# Dynamin-associated protein (5570923) in Aedes aegypti [A0A6I8T503]

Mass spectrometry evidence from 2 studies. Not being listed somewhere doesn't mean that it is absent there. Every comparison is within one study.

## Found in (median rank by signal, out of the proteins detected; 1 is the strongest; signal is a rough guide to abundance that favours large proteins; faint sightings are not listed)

• Aag-2 cells (Aedes aegypti with Chikungunya virus)	#780 of 1300 (1 study)
• Aag-2 cells	#980 of 1400 (1 study)
• testis (Aedes aegypti with Wolbachia pipientis)	#1500 of 2400 (1 study)